# (3R)-3-hydroxyacyl-CoA dehydrogenase (hsd17b8), Danio rerio [Q561S1]

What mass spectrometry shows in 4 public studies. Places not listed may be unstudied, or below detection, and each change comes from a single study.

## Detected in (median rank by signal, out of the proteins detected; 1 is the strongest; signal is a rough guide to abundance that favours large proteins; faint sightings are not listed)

- ventricle [#840 of 5000 (1 study)]
- liver [#1000 of 5200 (1 study)]
- atrium [#1300 of 5300 (1 study)]
- sperm [#3200 of 4700 (1 study)]

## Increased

- day 28 (late stationary phase) vs day 4 (early exponential phase) — zebrafish PAC2 embryonic cell line cultured cells — 1.7-fold (n=3)
- day 18 (early stationary phase) vs day 7 (mid-exponential phase) — zebrafish PAC2 embryonic cell line cultured cells — 1.6-fold (n=3)